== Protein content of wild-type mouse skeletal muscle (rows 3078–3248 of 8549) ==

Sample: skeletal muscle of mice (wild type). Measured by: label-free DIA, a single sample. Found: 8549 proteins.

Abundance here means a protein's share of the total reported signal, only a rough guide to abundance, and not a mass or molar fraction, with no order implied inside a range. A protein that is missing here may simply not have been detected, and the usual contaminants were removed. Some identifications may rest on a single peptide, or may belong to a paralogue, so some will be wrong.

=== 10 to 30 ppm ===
{"gene_name": "Abcb4", "accession": "P21440", "protein_name": "Phosphatidylcholine translocator ABCB4"}
{"gene_name": "Ablim2", "accession": "Q8BL65", "protein_name": "Actin-binding LIM protein 2"}
{"gene_name": "Acsf3", "accession": "Q3URE1", "protein_name": "Malonate--CoA ligase ACSF3, mitochondrial"}
{"gene_name": "Add2", "accession": "Q9QYB8", "protein_name": "Beta-adducin"}
{"gene_name": "Agpat1", "accession": "O35083", "protein_name": "1-acyl-sn-glycerol-3-phosphate acyltransferase alpha"}
{"gene_name": "Aip", "accession": "O08915", "protein_name": "AH receptor-interacting protein"}
{"gene_name": "Akap8", "accession": "Q9DBR0", "protein_name": "A-kinase anchor protein 8"}
{"gene_name": "Alg5", "accession": "Q9DB25", "protein_name": "Dolichyl-phosphate beta-glucosyltransferase"}
{"gene_name": "Ap3b1", "accession": "Q9Z1T1", "protein_name": "AP-3 complex subunit beta-1"}
{"gene_name": "Ap3m2", "accession": "Q8R2R9", "protein_name": "AP-3 complex subunit mu-2"}
{"gene_name": "Arl2", "accession": "Q9D0J4", "protein_name": "ADP-ribosylation factor-like protein 2"}
{"gene_name": "Armc8", "accession": "Q9DBR3", "protein_name": "Armadillo repeat-containing protein 8"}
{"gene_name": "Atg4b", "accession": "Q8BGE6", "protein_name": "Cysteine protease ATG4B"}
{"gene_name": "Atp13a1", "accession": "Q9EPE9", "protein_name": "Endoplasmic reticulum transmembrane helix translocase"}
{"gene_name": "Atp6v1f", "accession": "Q9D1K2", "protein_name": "V-type proton ATPase subunit F"}
{"gene_name": "Bcl9l", "accession": "Q67FY2", "protein_name": "B-cell CLL/lymphoma 9-like protein"}
{"gene_name": "Brd4", "accession": "Q9ESU6", "protein_name": "Bromodomain-containing protein 4"}
{"gene_name": "Bud31", "accession": "Q6PGH1", "protein_name": "Protein BUD31 homolog"}
{"gene_name": "Cd44", "accession": "P15379", "protein_name": "CD44 antigen"}
{"gene_name": "Cers2", "accession": "Q924Z4", "protein_name": "Ceramide synthase 2"}
{"gene_name": "Clec10a", "accession": "P49300", "protein_name": "C-type lectin domain family 10 member A"}
{"gene_name": "Cln8", "accession": "Q9QUK3", "protein_name": "Protein CLN8"}
{"gene_name": "Coa5", "accession": "Q99M07", "protein_name": "Cytochrome c oxidase assembly factor 5"}
{"gene_name": "Commd5", "accession": "Q8R395", "protein_name": "COMM domain-containing protein 5"}
{"gene_name": "Cox17", "accession": "P56394", "protein_name": "Cytochrome c oxidase copper chaperone"}
{"gene_name": "Cox19", "accession": "Q8K0C8", "protein_name": "Cytochrome c oxidase assembly protein COX19"}
{"gene_name": "Cox20", "accession": "Q9D7J4", "protein_name": "Cytochrome c oxidase assembly protein COX20, mitochondrial"}
{"gene_name": "Csk", "accession": "P41241", "protein_name": "Tyrosine-protein kinase CSK"}
{"gene_name": "Ctdnep1", "accession": "Q3TP92", "protein_name": "CTD nuclear envelope phosphatase 1"}
{"gene_name": "Ctnnbl1", "accession": "Q9CWL8", "protein_name": "Beta-catenin-like protein 1"}
{"gene_name": "Ctsz", "accession": "Q9WUU7", "protein_name": "Cathepsin Z"}
{"gene_name": "Dhodh", "accession": "O35435", "protein_name": "Dihydroorotate dehydrogenase (quinone), mitochondrial"}
{"gene_name": "Dip2a", "accession": "Q8BWT5", "protein_name": "Disco-interacting protein 2 homolog A"}
{"gene_name": "Dnajb6", "accession": "O54946", "protein_name": "DnaJ homolog subfamily B member 6"}
{"gene_name": "Dohh", "accession": "Q99LN9", "protein_name": "Deoxyhypusine hydroxylase"}
{"gene_name": "Echdc1", "accession": "Q9D9V3", "protein_name": "Ethylmalonyl-CoA decarboxylase"}
{"gene_name": "Egf", "accession": "P01132", "protein_name": "Pro-epidermal growth factor"}
{"gene_name": "Eif2ak2", "accession": "Q03963", "protein_name": "Interferon-induced, double-stranded RNA-activated protein kinase"}
{"gene_name": "Eif2b1", "accession": "Q99LC8", "protein_name": "Translation initiation factor eIF2B subunit alpha"}
{"gene_name": "Eml4", "accession": "Q3UMY5", "protein_name": "Echinoderm microtubule-associated protein-like 4"}
{"gene_name": "Endod1", "accession": "Q8C522", "protein_name": "Endonuclease domain-containing 1 protein"}
{"gene_name": "Ergic3", "accession": "Q9CQE7", "protein_name": "Endoplasmic reticulum-Golgi intermediate compartment protein 3"}
{"gene_name": "Ermp1", "accession": "Q3UVK0", "protein_name": "Endoplasmic reticulum metallopeptidase 1"}
{"gene_name": "Fam98a", "accession": "Q3TJZ6", "protein_name": "Protein FAM98A"}
{"gene_name": "Fbln2", "accession": "P37889", "protein_name": "Fibulin-2"}
{"gene_name": "Fbxl22", "accession": "Q8C7B6", "protein_name": "F-box and leucine-rich protein 22"}
{"gene_name": "Fkbp11", "accession": "Q9D1M7", "protein_name": "Peptidyl-prolyl cis-trans isomerase FKBP11"}
{"gene_name": "Fkbp8", "accession": "O35465", "protein_name": "Peptidyl-prolyl cis-trans isomerase FKBP8"}
{"gene_name": "Fn3k", "accession": "Q9ER35", "protein_name": "Fructosamine-3-kinase"}
{"gene_name": "Fndc3b", "accession": "Q6NWW9", "protein_name": "Fibronectin type III domain-containing protein 3B"}
{"gene_name": "Fntb", "accession": "Q8K2I1", "protein_name": "Protein farnesyltransferase subunit beta"}
{"gene_name": "Foxa2", "accession": "P35583", "protein_name": "Hepatocyte nuclear factor 3-beta"}
{"gene_name": "Gabarapl2", "accession": "P60521", "protein_name": "Gamma-aminobutyric acid receptor-associated protein-like 2"}
{"gene_name": "Gapvd1", "accession": "Q6PAR5", "protein_name": "GTPase-activating protein and VPS9 domain-containing protein 1"}
{"gene_name": "Gbp6", "accession": "A0A0G2JDV3", "protein_name": "Guanylate-binding protein 6"}
{"gene_name": "Gbp7", "accession": "Q91Z40", "protein_name": "Guanylate-binding protein 7"}
{"gene_name": "Gfer", "accession": "P56213", "protein_name": "FAD-linked sulfhydryl oxidase ALR"}
{"gene_name": "Ggct", "accession": "Q9D7X8", "protein_name": "Gamma-glutamylcyclotransferase"}
{"gene_name": "Gmppa", "accession": "Q922H4", "protein_name": "Mannose-1-phosphate guanylyltransferase regulatory subunit alpha"}
{"gene_name": "Gnb1", "accession": "P62874", "protein_name": "Guanine nucleotide-binding protein G(I)/G(S)/G(T) subunit beta-1"}
{"gene_name": "Gpx8", "accession": "Q9D7B7", "protein_name": "Probable glutathione peroxidase 8"}
{"gene_name": "Grb10", "accession": "Q60760", "protein_name": "Growth factor receptor-bound protein 10"}
{"gene_name": "Gtf2h2", "accession": "Q9JIB4", "protein_name": "General transcription factor IIH subunit 2"}
{"gene_name": "Guk1", "accession": "Q64520", "protein_name": "Guanylate kinase"}
{"gene_name": "Haus1", "accession": "Q8BHX1", "protein_name": "HAUS augmin-like complex subunit 1"}
{"gene_name": "Hdac5", "accession": "Q9Z2V6", "protein_name": "Histone deacetylase 5"}
{"gene_name": "Hgd", "accession": "O09173", "protein_name": "Homogentisate 1,2-dioxygenase"}
{"gene_name": "Higd2a", "accession": "Q9CQJ1", "protein_name": "HIG1 domain family member 2A"}
{"gene_name": "Hsd17b13", "accession": "Q8VCR2", "protein_name": "17-beta-hydroxysteroid dehydrogenase 13"}
{"gene_name": "Hspbp1", "accession": "Q99P31", "protein_name": "Hsp70-binding protein 1"}
{"gene_name": "Igf2", "accession": "P09535", "protein_name": "Insulin-like growth factor 2"}
{"gene_name": "Igf2bp2", "accession": "Q5SF07", "protein_name": "Insulin-like growth factor 2 mRNA-binding protein 2"}
{"gene_name": "Igfbp6", "accession": "P47880", "protein_name": "Insulin-like growth factor-binding protein 6"}
{"gene_name": "Igkv5-48", "accession": "P01642", "protein_name": "Immunoglobulin kappa variable 5-48"}
{"gene_name": "Ik", "accession": "Q9Z1M8", "protein_name": "Protein Red"}
{"gene_name": "Inpp1", "accession": "P49442", "protein_name": "Inositol polyphosphate 1-phosphatase"}
{"gene_name": "Ints6", "accession": "Q6PCM2", "protein_name": "Integrator complex subunit 6"}
{"gene_name": "Irf2bpl", "accession": "Q8K3X4", "protein_name": "Probable E3 ubiquitin-protein ligase IRF2BPL"}
{"gene_name": "Kif13a", "accession": "Q9EQW7", "protein_name": "Kinesin-like protein KIF13A"}
{"gene_name": "Klc1", "accession": "O88447", "protein_name": "Kinesin light chain 1"}
{"gene_name": "Krt8", "accession": "P11679", "protein_name": "Keratin, type II cytoskeletal 8"}
{"gene_name": "L1cam", "accession": "P11627", "protein_name": "Neural cell adhesion molecule L1"}
{"gene_name": "Lamtor4", "accession": "Q8CF66", "protein_name": "Ragulator complex protein LAMTOR4"}
{"gene_name": "Lhpp", "accession": "Q9D7I5", "protein_name": "Phospholysine phosphohistidine inorganic pyrophosphate phosphatase"}
{"gene_name": "Limch1", "accession": "Q3UH68", "protein_name": "LIM and calponin homology domains-containing protein 1"}
{"gene_name": "Lin7a", "accession": "Q8JZS0", "protein_name": "Protein lin-7 homolog A"}
{"gene_name": "Lrch4", "accession": "Q921G6", "protein_name": "Leucine-rich repeat and calponin homology domain-containing protein 4"}
{"gene_name": "Lrrc39", "accession": "Q8BGI7", "protein_name": "Leucine-rich repeat-containing protein 39"}
{"gene_name": "Lrrc40", "accession": "Q9CRC8", "protein_name": "Leucine-rich repeat-containing protein 40"}
{"gene_name": "Maoa", "accession": "Q64133", "protein_name": "Amine oxidase [flavin-containing] A"}
{"gene_name": "Mia2", "accession": "Q91ZV0", "protein_name": "Melanoma inhibitory activity protein 2"}
{"gene_name": "Mlkl", "accession": "Q9D2Y4", "protein_name": "Mixed lineage kinase domain-like protein"}
{"gene_name": "Mrpl32", "accession": "Q9DCI9", "protein_name": "Large ribosomal subunit protein bL32m"}
{"gene_name": "Mrpl34", "accession": "Q99N91", "protein_name": "Large ribosomal subunit protein bL34m"}
{"gene_name": "Mrpl37", "accession": "Q921S7", "protein_name": "Large ribosomal subunit protein mL37"}
{"gene_name": "Ndn", "accession": "P25233", "protein_name": "Necdin"}
{"gene_name": "Ndufaf3", "accession": "Q9JKL4", "protein_name": "NADH dehydrogenase [ubiquinone] 1 alpha subcomplex assembly factor 3"}
{"gene_name": "Nebl", "accession": "Q9DC07", "protein_name": "LIM zinc-binding domain-containing Nebulette"}
{"gene_name": "Nefh", "accession": "P19246", "protein_name": "Neurofilament heavy polypeptide"}
{"gene_name": "Nfib", "accession": "P97863", "protein_name": "Nuclear factor 1 B-type"}
{"gene_name": "Nosip", "accession": "Q9D6T0", "protein_name": "Nitric oxide synthase-interacting protein"}
{"gene_name": "Ntmt1", "accession": "Q8R2U4", "protein_name": "N-terminal Xaa-Pro-Lys N-methyltransferase 1"}
{"gene_name": "Nudt14", "accession": "Q9D142", "protein_name": "Uridine diphosphate glucose pyrophosphatase NUDT14"}
{"gene_name": "Nup107", "accession": "Q8BH74", "protein_name": "Nuclear pore complex protein Nup107"}
{"gene_name": "Otud4", "accession": "B2RRE7", "protein_name": "OTU domain-containing protein 4"}
{"gene_name": "Parn", "accession": "Q8VDG3", "protein_name": "Poly(A)-specific ribonuclease PARN"}
{"gene_name": "Pcbd2", "accession": "Q9CZL5", "protein_name": "Pterin-4-alpha-carbinolamine dehydratase 2"}
{"gene_name": "Pdxp", "accession": "P60487", "protein_name": "Chronophin"}
{"gene_name": "Pecr", "accession": "Q99MZ7", "protein_name": "Peroxisomal trans-2-enoyl-CoA reductase"}
{"gene_name": "Pelp1", "accession": "Q9DBD5", "protein_name": "Proline-, glutamic acid- and leucine-rich protein 1"}
{"gene_name": "Pitpnm3", "accession": "Q3UHE1", "protein_name": "Membrane-associated phosphatidylinositol transfer protein 3"}
{"gene_name": "Plin2", "accession": "P43883", "protein_name": "Perilipin-2"}
{"gene_name": "Poglut3", "accession": "G5E897", "protein_name": "Protein O-glucosyltransferase 3"}
{"gene_name": "Ppp6r1", "accession": "Q7TSI3", "protein_name": "Serine/threonine-protein phosphatase 6 regulatory subunit 1"}
{"gene_name": "Prpf31", "accession": "Q8CCF0", "protein_name": "U4/U6 small nuclear ribonucleoprotein Prp31"}
{"gene_name": "Psat1", "accession": "Q99K85", "protein_name": "Phosphoserine aminotransferase"}
{"gene_name": "Psph", "accession": "Q99LS3", "protein_name": "Phosphoserine phosphatase"}
{"gene_name": "Ptbp2", "accession": "Q91Z31", "protein_name": "Polypyrimidine tract-binding protein 2"}
{"gene_name": "Ptk2", "accession": "P34152", "protein_name": "Focal adhesion kinase 1"}
{"gene_name": "Pym1", "accession": "Q8CHP5", "protein_name": "Partner of Y14 and mago"}
{"gene_name": "Rab9a", "accession": "Q9R0M6", "protein_name": "Ras-related protein Rab-9A"}
{"gene_name": "Rac2", "accession": "Q05144", "protein_name": "Ras-related C3 botulinum toxin substrate 2"}
{"gene_name": "Rimoc1", "accession": "Q8BR90", "protein_name": "RAB7A-interacting MON1-CCZ1 complex subunit 1"}
{"gene_name": "Rnf7", "accession": "Q9WTZ1", "protein_name": "RING-box protein 2"}
{"gene_name": "Rps6kb2", "accession": "Q9Z1M4", "protein_name": "Ribosomal protein S6 kinase beta-2"}
{"gene_name": "Sap18", "accession": "O55128", "protein_name": "Histone deacetylase complex subunit SAP18"}
{"gene_name": "Sash1", "accession": "P59808", "protein_name": "SAM and SH3 domain-containing protein 1"}
{"gene_name": "Scamp5", "accession": "Q9JKD3", "protein_name": "Secretory carrier-associated membrane protein 5"}
{"gene_name": "Septin1", "accession": "P42209", "protein_name": "Septin-1"}
{"gene_name": "Sf3b5", "accession": "Q923D4", "protein_name": "Splicing factor 3B subunit 5"}
{"gene_name": "Sfxn3", "accession": "Q91V61", "protein_name": "Sideroflexin-3"}
{"gene_name": "Shoc2", "accession": "O88520", "protein_name": "Leucine-rich repeat protein SHOC-2"}
{"gene_name": "Sirt3", "accession": "Q8R104", "protein_name": "NAD-dependent protein deacetylase sirtuin-3"}
{"gene_name": "Slc25a22", "accession": "Q9D6M3", "protein_name": "Mitochondrial glutamate carrier 1"}
{"gene_name": "Slc29a1", "accession": "Q9JIM1", "protein_name": "Equilibrative nucleoside transporter 1"}
{"gene_name": "Slx9", "accession": "P58468", "protein_name": "Ribosome biogenesis protein SLX9 homolog"}
{"gene_name": "Smc1a", "accession": "Q9CU62", "protein_name": "Structural maintenance of chromosomes protein 1A"}
{"gene_name": "Snu13", "accession": "Q9D0T1", "protein_name": "NHP2-like protein 1"}
{"gene_name": "Snw1", "accession": "Q9CSN1", "protein_name": "SNW domain-containing protein 1"}
{"gene_name": "Sod3", "accession": "O09164", "protein_name": "Extracellular superoxide dismutase [Cu-Zn]"}
{"gene_name": "Son", "accession": "Q9QX47", "protein_name": "Protein SON"}
{"gene_name": "Sparcl1", "accession": "P70663", "protein_name": "SPARC-like protein 1"}
{"gene_name": "Srebf2", "accession": "Q3U1N2", "protein_name": "Sterol regulatory element-binding protein 2"}
{"gene_name": "Stmn1", "accession": "P54227", "protein_name": "Stathmin"}
{"gene_name": "Stub1", "accession": "Q9WUD1", "protein_name": "E3 ubiquitin-protein ligase CHIP"}
{"gene_name": "Supt6h", "accession": "Q62383", "protein_name": "Transcription elongation factor SPT6"}
{"gene_name": "Supv3l1", "accession": "Q80YD1", "protein_name": "ATP-dependent RNA helicase SUPV3L1, mitochondrial"}
{"gene_name": "Tacc1", "accession": "Q6Y685", "protein_name": "Transforming acidic coiled-coil-containing protein 1"}
{"gene_name": "Tefm", "accession": "Q5SSK3", "protein_name": "Transcription elongation factor, mitochondrial"}
{"gene_name": "Them6", "accession": "Q80ZW2", "protein_name": "Protein THEM6"}
{"gene_name": "Thoc3", "accession": "Q8VE80", "protein_name": "THO complex subunit 3"}
{"gene_name": "Thyn1", "accession": "Q91YJ3", "protein_name": "Thymocyte nuclear protein 1"}
{"gene_name": "Tmem14c", "accession": "Q9CQN6", "protein_name": "Transmembrane protein 14C"}
{"gene_name": "Tprkb", "accession": "Q8QZZ7", "protein_name": "EKC/KEOPS complex subunit Tprkb"}
{"gene_name": "Tspan8", "accession": "Q8R3G9", "protein_name": "Tetraspanin-8"}
{"gene_name": "Tymp", "accession": "Q99N42", "protein_name": "Thymidine phosphorylase"}
{"gene_name": "Tyw1", "accession": "Q8BJM7", "protein_name": "S-adenosyl-L-methionine-dependent tRNA 4-demethylwyosine synthase TYW1"}
{"gene_name": "U2surp", "accession": "Q6NV83", "protein_name": "U2 snRNP-associated SURP motif-containing protein"}
{"gene_name": "Usp12", "accession": "Q9D9M2", "protein_name": "Ubiquitin carboxyl-terminal hydrolase 12"}
{"gene_name": "Usp28", "accession": "Q5I043", "protein_name": "Ubiquitin carboxyl-terminal hydrolase 28"}
{"gene_name": "Vcan", "accession": "Q62059", "protein_name": "Versican core protein"}
{"gene_name": "Vmp1", "accession": "Q99KU0", "protein_name": "Vacuole membrane protein 1"}
{"gene_name": "Vps13c", "accession": "Q8BX70", "protein_name": "Intermembrane lipid transfer protein VPS13C"}
{"gene_name": "Vps37a", "accession": "Q8CHS8", "protein_name": "Vacuolar protein sorting-associated protein 37A"}
{"gene_name": "Vps37c", "accession": "Q8R105", "protein_name": "Vacuolar protein sorting-associated protein 37C"}
{"gene_name": "Vti1b", "accession": "O88384", "protein_name": "Vesicle transport through interaction with t-SNAREs homolog 1B"}
{"gene_name": "Wdr91", "accession": "Q7TMQ7", "protein_name": "WD repeat-containing protein 91"}
{"gene_name": "Xdh", "accession": "Q00519", "protein_name": "Xanthine dehydrogenase/oxidase"}
{"gene_name": "Ythdf1", "accession": "P59326", "protein_name": "YTH domain-containing family protein 1"}
{"gene_name": "Zfand1", "accession": "Q8BFR6", "protein_name": "AN1-type zinc finger protein 1"}
{"gene_name": "Znrd2", "accession": "P56873", "protein_name": "Protein ZNRD2"}